# PF3D7_1237000, SUMO-activating enzyme subunit in Plasmodium falciparum [Q8I553]

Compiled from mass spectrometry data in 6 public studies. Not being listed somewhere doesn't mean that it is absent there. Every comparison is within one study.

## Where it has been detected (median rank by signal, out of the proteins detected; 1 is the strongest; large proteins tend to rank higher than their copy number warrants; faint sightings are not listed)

stage V gametocytes: no. 860 of 2300 (1 study)
cultured cells (Plasmodium falciparum with Homo sapiens): no. 1100 of 2600 (1 study)
asexual blood stage (Plasmodium falciparum with Homo sapiens): no. 1900 of 5900 (1 study)
cultured cells: no. 1600 of 3800 (2 studies, 1400 to 1800)
gametocytes: no. 3000 of 4300 (1 study)

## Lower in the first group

Plasmodium falciparum parasites in cultured human red blood cells, whole cell lysate; GID1 knockout vs wild type: 1.5-fold (n=5)
Plasmodium falciparum parasites in cultured human red blood cells, whole cell lysate; GID2 knockout vs wild type: 1.6-fold (n=5)
Plasmodium falciparum IGP2 gametocytes in cultured human red blood cells; DPL deletion vs wild type, day 12: 3-fold (n=4)

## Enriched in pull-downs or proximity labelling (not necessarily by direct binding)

streptavidin pull-downs from schizont-stage Plasmodium falciparum NF54 parasites cultured in human erythrocytes; PfSAMS-GFP-BirA pull-down vs wild-type NF54 control pull-down: 2.6-fold (n=3)